**Peroxisomal biogenesis factor 19 (PEX19) in Sus scrofa**

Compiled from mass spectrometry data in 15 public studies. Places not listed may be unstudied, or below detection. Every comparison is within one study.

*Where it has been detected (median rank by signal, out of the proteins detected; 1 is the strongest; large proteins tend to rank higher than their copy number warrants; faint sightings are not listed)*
* fermented sausage (Sus scrofa with Lactococcus lactis)	rank 650 of 1900 (1 study)
* endometrium	rank 1300 of 5100 (1 study)
* pancreatic ductal organoids	rank 1900 of 8300 (1 study)
* liver	rank 1700 of 5600 (1 study)
* proximal colon	rank 1600 of 3500 (1 study)
* breast	rank 1400 of 2200 (1 study)
* lung	rank 1500 of 2400 (1 study)
* lung	rank 2100 of 4600 (1 study)
* anterior pituitary cells	rank 2500 of 6400 (1 study)
* skeletal muscle	rank 1900 of 3000 (1 study)
* cerebral cortex	rank 2300 of 4600 (1 study)
* lung lower lobe	rank 2100 of 3200 (1 study)
* caudate nucleus	rank 3100 of 5100 (1 study)
* pancreas	rank 4000 of 6500 (2 studies, 3700 to 4400)

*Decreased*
* longissimus dorsi muscle of large-body Lijiang pigs | 6 months vs 0 months old, large-body Lijiang pigs | 1.7x (n=3)